# Rattus norvegicus Zscan21, Zinc finger and SCAN domain containing 21 [Q6AXN8]

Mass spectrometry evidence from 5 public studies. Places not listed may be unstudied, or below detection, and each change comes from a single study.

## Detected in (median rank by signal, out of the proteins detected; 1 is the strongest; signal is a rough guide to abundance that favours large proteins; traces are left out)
- INS-1 cells | no. 2500 of 5000 (1 study)
- cultured neuronal cells | no. 3000 of 6300 (1 study)
- heart primordium | no. 4100 of 7200 (1 study)
- INS-1E cells | no. 5300 of 10000 (1 study)
- primitive heart tube | no. 4900 of 7100 (1 study)

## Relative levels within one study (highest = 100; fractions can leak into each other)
- fractions of INS-1E cells: nucleus 100, membranes 63, whole 40, cytoplasm 13

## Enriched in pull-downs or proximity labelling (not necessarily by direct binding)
- streptavidin pull-downs of biotinylated proteins from neonatal rat ventricular cardiomyocytes expressing BioID2 | Cypher-BioID2 pull-down vs BioID2 alone | 8.3x (n=3)

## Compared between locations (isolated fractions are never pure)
- Rattus norvegicus INS-1E cells | cytoplasm vs total lysate | 4.2x lower (n=3)
- Rattus norvegicus INS-1E cells | nucleus vs total lysate | 2.4x higher (n=3)